## Tc00.1047053508197.20 (ADP-ribosylation factor, putative) in Trypanosoma cruzi

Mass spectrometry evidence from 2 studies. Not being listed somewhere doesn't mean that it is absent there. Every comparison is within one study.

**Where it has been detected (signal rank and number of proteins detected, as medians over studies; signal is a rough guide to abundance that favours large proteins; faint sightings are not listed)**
cultured cells (Trypanosoma cruzi with Rattus norvegicus) | no. 420 of 3100 (1 study)
cultured cells | no. 600 of 3200 (1 study)
amastigotes | no. 2700 of 4700 (1 study)
epimastigotes | no. 3500 of 7500 (1 study)

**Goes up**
amastigotes vs epimastigotes [Trypanosoma cruzi Sylvio X10 amastigotes purified from infected H9-C2 cardiomyocyte cultures vs Trypanosoma cruzi Sylvio X10 epimastigotes from axenic culture]: 1.5x (n=4)